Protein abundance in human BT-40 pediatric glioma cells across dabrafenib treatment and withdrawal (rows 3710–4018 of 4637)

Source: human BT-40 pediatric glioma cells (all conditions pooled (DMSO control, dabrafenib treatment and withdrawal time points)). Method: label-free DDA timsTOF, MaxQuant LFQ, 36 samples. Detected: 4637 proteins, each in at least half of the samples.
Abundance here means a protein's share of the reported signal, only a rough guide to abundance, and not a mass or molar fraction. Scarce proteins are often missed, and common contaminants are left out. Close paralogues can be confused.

DCP1A: 32 ppm, found in 34 of 36; MOCS3: 32 ppm, found in 33 of 36; NOTCH2: 32 ppm, found in 34 of 36; RAB31: 32 ppm, found in 31 of 36; ITGB2: 32 ppm, found in 29 of 36; SPIN1: 32 ppm; FTH1: 32 ppm, found in 22 of 36; MTG1: 32 ppm, found in 33 of 36; PDF: 32 ppm, found in 29 of 36; ARSB: 32 ppm, found in 27 of 36; TRADD: 32 ppm, found in 32 of 36; MRPL30: 32 ppm, found in 27 of 36; CKS1B: 32 ppm, found in 19 of 36; WDR74: 32 ppm, found in 34 of 36; SMC6: 32 ppm, found in 35 of 36; RTF2: 32 ppm, found in 30 of 36; SPC25: 32 ppm, found in 25 of 36; RTN4IP1: 32 ppm, found in 35 of 36; ACTR5: 32 ppm, found in 34 of 36; MCC: 32 ppm, found in 35 of 36; PIK3C2A: 32 ppm; ZNF598: 32 ppm, found in 31 of 36; COX15: 32 ppm, found in 30 of 36; PHIP: 32 ppm, found in 34 of 36; SAMD1: 32 ppm, found in 30 of 36; ETNK1: 32 ppm, found in 28 of 36; TMCC3: 32 ppm, found in 27 of 36; DCUN1D3: 32 ppm, found in 28 of 36; TAX1BP1: 32 ppm, found in 31 of 36; SCRN2: 32 ppm, found in 30 of 36.
EARS2: 32 ppm, found in 28 of 36; GPAA1: 32 ppm, found in 24 of 36; SPECC1L: 32 ppm, found in 34 of 36; ISY1: 32 ppm, found in 30 of 36; SCOC: 32 ppm, found in 26 of 36; TAF7: 32 ppm, found in 34 of 36; EXOC8: 32 ppm, found in 32 of 36; RBM34: 32 ppm, found in 28 of 36; GTF2A1: 32 ppm, found in 19 of 36; RBM42: 32 ppm, found in 20 of 36; ACAD10: 32 ppm, found in 35 of 36; GAK: 32 ppm; EP300: 32 ppm; NBAS: 32 ppm; CCDC90B: 32 ppm, found in 31 of 36; CNRIP1: 32 ppm, found in 28 of 36; MPHOSPH6: 32 ppm, found in 28 of 36; ABHD16A: 32 ppm, found in 29 of 36; VPS37A: 31 ppm, found in 32 of 36; GJC1: 31 ppm, found in 32 of 36; CDC42BPA: 31 ppm; PCYT2: 31 ppm, found in 31 of 36; SHOC2: 31 ppm; STRIP1: 31 ppm, found in 32 of 36; GATB: 31 ppm, found in 33 of 36; MORC3: 31 ppm, found in 35 of 36; PPOX: 31 ppm, found in 34 of 36; RPF1: 31 ppm, found in 32 of 36; ZNF574: 31 ppm, found in 35 of 36; TRIM5: 31 ppm, found in 32 of 36.
PRKAG2: 31 ppm, found in 23 of 36; NHSL1: 31 ppm, found in 18 of 36; TRIM56: 31 ppm; CFAP298: 31 ppm, found in 30 of 36; KDM2A: 31 ppm, found in 31 of 36; AAR2: 31 ppm, found in 31 of 36; DHTKD1: 31 ppm, found in 32 of 36; APOBEC3G: 31 ppm, found in 29 of 36; CLASP2: 31 ppm, found in 33 of 36; FAM120C: 31 ppm, found in 28 of 36; PPP1R21: 31 ppm; PTGR2: 31 ppm, found in 27 of 36; SH3D19: 31 ppm, found in 35 of 36; PTPN2: 31 ppm; CNOT2: 31 ppm, found in 30 of 36; INPPL1: 31 ppm, found in 34 of 36; HDAC6: 31 ppm, found in 30 of 36; NR2C2: 31 ppm, found in 34 of 36; ARHGAP31: 31 ppm, found in 31 of 36; GNAQ: 31 ppm, found in 20 of 36; JAGN1: 31 ppm, found in 27 of 36; ADO: 31 ppm, found in 27 of 36; GSTZ1: 31 ppm, found in 22 of 36; PPAN: 31 ppm, found in 29 of 36; SLC25A32: 31 ppm, found in 31 of 36; PBRM1: 31 ppm, found in 29 of 36; TMEM131: 31 ppm, found in 32 of 36; NMRAL1: 31 ppm, found in 26 of 36; TMEM132A: 31 ppm, found in 26 of 36; EVA1B: 31 ppm, found in 24 of 36.
DCP1B: 31 ppm, found in 33 of 36; MTR: 31 ppm; MED12: 31 ppm, found in 33 of 36; RFC1: 31 ppm, found in 25 of 36; VPS41: 31 ppm, found in 35 of 36; CCND1: 31 ppm, found in 24 of 36; PI4K2A: 31 ppm, found in 28 of 36; DPH5: 31 ppm; THADA: 31 ppm; CTBS: 31 ppm, found in 25 of 36; ZKSCAN1: 30 ppm, found in 28 of 36; HMGN5: 30 ppm, found in 30 of 36; GTF2H2C/GTF2H2: 30 ppm, found in 31 of 36; ORC2: 30 ppm, found in 35 of 36; NIPBL: 30 ppm; SEZ6L2: 30 ppm, found in 29 of 36; MRPL21: 30 ppm, found in 24 of 36; MAP2K4: 30 ppm, found in 31 of 36; MRPS26: 30 ppm, found in 31 of 36; SGSH: 30 ppm, found in 28 of 36; CPM: 30 ppm, found in 25 of 36; RELCH: 30 ppm; DCXR: 30 ppm, found in 33 of 36; TARBP1: 30 ppm, found in 28 of 36; WDR89: 30 ppm, found in 28 of 36; PCID2: 30 ppm, found in 33 of 36; DDX56: 30 ppm, found in 33 of 36; HSD17B7: 30 ppm, found in 28 of 36; TUBGCP4: 30 ppm, found in 34 of 36; VPS36: 30 ppm, found in 34 of 36.
ZFYVE19: 30 ppm, found in 32 of 36; TERF2: 30 ppm, found in 33 of 36; INTS6: 30 ppm; MSTO1: 30 ppm, found in 31 of 36; OGFOD1: 30 ppm, found in 34 of 36; ARFIP2: 30 ppm, found in 32 of 36; ZFYVE16: 30 ppm, found in 35 of 36; IFT22: 30 ppm, found in 32 of 36; HEATR6: 30 ppm, found in 30 of 36; PCDHB2: 30 ppm, found in 35 of 36; TTPAL: 30 ppm, found in 29 of 36; ARL6IP4: 30 ppm, found in 24 of 36; SIPA1L1: 30 ppm, found in 30 of 36; CAMSAP1: 30 ppm, found in 34 of 36; TRIM33: 30 ppm; HTATSF1: 30 ppm, found in 33 of 36; ACADS: 30 ppm, found in 26 of 36; JUND: 30 ppm, found in 26 of 36; MAP4K5: 30 ppm, found in 31 of 36; C1R: 30 ppm, found in 23 of 36; WIZ: 30 ppm; SMAP1: 30 ppm, found in 30 of 36; RAB22A: 30 ppm, found in 35 of 36; CACTIN: 30 ppm, found in 34 of 36; INTS4: 30 ppm; DNAJC1: 29 ppm, found in 32 of 36; FBXO3: 29 ppm, found in 28 of 36; AACS: 29 ppm, found in 24 of 36; ANAPC4: 29 ppm, found in 29 of 36; TAOK1: 29 ppm, found in 34 of 36.
LRRC57: 29 ppm, found in 28 of 36; RICTOR: 29 ppm, found in 31 of 36; ANLN: 29 ppm, found in 26 of 36; NAB1: 29 ppm, found in 28 of 36; ATXN3: 29 ppm, found in 32 of 36; CUX1: 29 ppm, found in 33 of 36; PFKFB3: 29 ppm, found in 30 of 36; TBX15: 29 ppm, found in 31 of 36; RSBN1L: 29 ppm, found in 35 of 36; MAN2C1: 29 ppm, found in 25 of 36; NCK1: 29 ppm, found in 32 of 36; IGFBP2: 29 ppm, found in 30 of 36; CENPF: 29 ppm, found in 25 of 36; MED16: 29 ppm, found in 26 of 36; RNF214: 29 ppm, found in 33 of 36; AKAP11: 29 ppm, found in 22 of 36; YPEL5: 29 ppm, found in 24 of 36; MLKL: 29 ppm, found in 22 of 36; INTS12: 29 ppm, found in 30 of 36; CDC26: 29 ppm, found in 21 of 36; EYA3: 29 ppm, found in 33 of 36; KIRREL1: 29 ppm, found in 34 of 36; NF1: 29 ppm, found in 33 of 36; HDAC7: 29 ppm, found in 30 of 36; WDR13: 29 ppm, found in 29 of 36; GID8: 29 ppm, found in 24 of 36; TM9SF1: 29 ppm, found in 29 of 36; TJAP1: 29 ppm, found in 33 of 36; KCMF1: 29 ppm, found in 23 of 36; MT-ND5: 29 ppm, found in 21 of 36.
CCDC9: 29 ppm, found in 18 of 36; RFX1: 29 ppm, found in 34 of 36; SERPINB9: 29 ppm, found in 29 of 36; HSDL1: 29 ppm, found in 32 of 36; LAMB3: 29 ppm, found in 28 of 36; CDK9: 29 ppm, found in 28 of 36; ACSF3: 29 ppm, found in 29 of 36; ATP11C: 29 ppm, found in 35 of 36; GALE: 28 ppm, found in 30 of 36; IBA57: 28 ppm, found in 25 of 36; GIGYF1: 28 ppm, found in 31 of 36; SLMAP: 28 ppm, found in 32 of 36; ANKHD1: 28 ppm; SIRT1: 28 ppm, found in 29 of 36; POLR1F: 28 ppm, found in 34 of 36; SPATA20: 28 ppm, found in 30 of 36; MED23: 28 ppm, found in 32 of 36; PCBD2: 28 ppm, found in 29 of 36; FNBP1: 28 ppm, found in 33 of 36; TANGO6: 28 ppm, found in 24 of 36; COG7: 28 ppm, found in 34 of 36; ZFP36L2: 28 ppm, found in 31 of 36; CCZ1/CCZ1B: 28 ppm, found in 34 of 36; TELO2: 28 ppm; ACSL1: 28 ppm, found in 34 of 36; ZMYND11: 28 ppm, found in 26 of 36; TOX4/TOX3: 28 ppm, found in 28 of 36; MID1: 28 ppm, found in 30 of 36; TP53RK: 28 ppm, found in 26 of 36; SUGP1: 28 ppm, found in 33 of 36.
GOLGA4: 28 ppm, found in 34 of 36; YTHDC1: 28 ppm, found in 25 of 36; TACC1: 28 ppm, found in 33 of 36; ANGPTL2: 28 ppm, found in 30 of 36; SH3GLB2: 28 ppm, found in 34 of 36; FRG1: 28 ppm, found in 24 of 36; VPS35L: 28 ppm, found in 32 of 36; TLE3: 28 ppm, found in 32 of 36; IMPACT: 28 ppm, found in 34 of 36; RSBN1: 28 ppm, found in 34 of 36; CGAS: 28 ppm, found in 32 of 36; FARP2: 28 ppm, found in 23 of 36; VPS50: 28 ppm; PRAG1: 28 ppm, found in 32 of 36; BAG5: 27 ppm, found in 33 of 36; SETMAR: 27 ppm, found in 28 of 36; JMJD6: 27 ppm, found in 28 of 36; MKRN2: 27 ppm, found in 27 of 36; DYNLT3: 27 ppm, found in 26 of 36; AVEN: 27 ppm, found in 35 of 36; GTF2H3: 27 ppm, found in 27 of 36; DCAKD: 27 ppm, found in 29 of 36; NIPSNAP3A: 27 ppm, found in 32 of 36; ATP6AP2: 27 ppm, found in 26 of 36; KIF3B: 27 ppm, found in 33 of 36; EHD3: 27 ppm, found in 33 of 36; ARMC8: 27 ppm, found in 33 of 36; RILPL1: 27 ppm, found in 31 of 36; ACOX1: 27 ppm, found in 35 of 36; CUL7: 27 ppm, found in 30 of 36.
TAB2: 27 ppm, found in 26 of 36; PPP1R10: 27 ppm, found in 33 of 36; GATC: 27 ppm, found in 29 of 36; TUBB1: 27 ppm, found in 26 of 36; UIMC1: 27 ppm, found in 32 of 36; NUB1: 27 ppm, found in 33 of 36; INHBA: 27 ppm, found in 24 of 36; MAST4: 27 ppm, found in 32 of 36; WLS: 27 ppm, found in 27 of 36; GHITM: 27 ppm, found in 22 of 36; SNUPN: 27 ppm, found in 31 of 36; USP28: 27 ppm, found in 27 of 36; DPH6: 27 ppm, found in 34 of 36; VPS26C: 27 ppm, found in 28 of 36; DTNA: 27 ppm, found in 29 of 36; ACAD8: 27 ppm, found in 21 of 36; WDFY3: 27 ppm, found in 24 of 36; SOX2: 27 ppm, found in 18 of 36; NCOR2: 27 ppm; ANAPC2: 27 ppm, found in 34 of 36; USP8: 27 ppm, found in 31 of 36; ZNF318: 27 ppm, found in 29 of 36; TARBP2: 27 ppm, found in 30 of 36; CTPS2: 27 ppm, found in 31 of 36; LRCH3: 27 ppm, found in 35 of 36; GGCX: 27 ppm, found in 27 of 36; TACC3: 27 ppm, found in 18 of 36; MLYCD: 27 ppm, found in 29 of 36; TTYH3: 27 ppm, found in 24 of 36; PRRC2B: 27 ppm, found in 32 of 36.
ERF: 27 ppm, found in 30 of 36; ZNFX1: 27 ppm, found in 35 of 36; RABGGTB: 26 ppm, found in 32 of 36; ZNF384: 26 ppm, found in 29 of 36; MTMR9: 26 ppm, found in 35 of 36; RABEP1: 26 ppm; BRAP: 26 ppm, found in 22 of 36; CDC16: 26 ppm, found in 35 of 36; NOTCH1: 26 ppm, found in 32 of 36; GNPAT: 26 ppm, found in 33 of 36; UEVLD: 26 ppm, found in 32 of 36; ORC4: 26 ppm; VEZF1: 26 ppm, found in 26 of 36; CAV2: 26 ppm, found in 26 of 36; ZNG1A/ZNG1E/ZNG1C/…: 26 ppm, found in 25 of 36; AGPAT5: 26 ppm, found in 29 of 36; UTP11: 26 ppm, found in 23 of 36; HDHD3: 26 ppm, found in 20 of 36; PARP12: 26 ppm, found in 34 of 36; SLC4A2: 26 ppm, found in 27 of 36; ANO10: 26 ppm, found in 30 of 36; CTDP1: 26 ppm, found in 28 of 36; SNIP1: 26 ppm, found in 29 of 36; RABGGTA: 26 ppm, found in 30 of 36; DDX51: 26 ppm, found in 32 of 36; ABCB7: 26 ppm, found in 32 of 36; SLC12A2: 26 ppm, found in 33 of 36; C8orf33: 26 ppm, found in 25 of 36; LIG1: 26 ppm, found in 31 of 36; RIPOR1: 26 ppm.
NDUFAF7: 26 ppm, found in 33 of 36; PIK3C3: 26 ppm, found in 35 of 36; HERC5: 26 ppm, found in 33 of 36; GPN3: 26 ppm, found in 29 of 36; BST2: 26 ppm, found in 20 of 36; TRIM4: 26 ppm, found in 28 of 36; SPAG7: 26 ppm, found in 25 of 36; Uncharacterized protein FLJ45252 (Q6ZSR9): 26 ppm, found in 23 of 36; PPWD1: 25 ppm.